== Arabidopsis thaliana ATO Splicing factor SF3a60 homolog ==

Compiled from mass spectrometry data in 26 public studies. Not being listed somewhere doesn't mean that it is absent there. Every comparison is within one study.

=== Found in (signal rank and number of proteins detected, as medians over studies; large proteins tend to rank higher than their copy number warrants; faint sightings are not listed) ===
seed	#2000 of 7800 (1 study)
cultured cells	#1700 of 5100 (2 studies, 1600 to 1900)
mature pollen	#1500 of 3700 (1 study)
whole plant	#2300 of 5600 (4 studies, 1900 to 3800)
root	#2800 of 6600 (5 studies, 1300 to 4800)
shoot	#2300 of 4400 (3 studies, 1500 to 3500)
leaf	#2400 of 4300 (1 study)
seedling	#2900 of 5600 (8 studies, middle half 2300 to 3000)
cell suspension culture	#3000 of 4800 (1 study)

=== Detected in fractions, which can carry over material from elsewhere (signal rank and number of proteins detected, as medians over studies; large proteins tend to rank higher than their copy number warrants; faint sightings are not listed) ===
leaf nuclei, nuclear extract	#450 of 1600 (1 study)
inflorescence, nuclei-enriched extract	#860 of 3200 (1 study)

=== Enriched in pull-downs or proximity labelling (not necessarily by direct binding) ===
pull-downs with beads from nucleoplasmic protein extract of Arabidopsis thaliana; AtGRP7 RNA-bait pull-down vs empty beads: 2.5-fold (n=4)
anti-GFP pull-downs from nucleus-enriched extracts of 10-day-old Arabidopsis thaliana seedlings; ACINUS-VENUS-TurboID pull-down vs YFP-TurboID control pull-down: quantified only in ACINUS bait (n=3)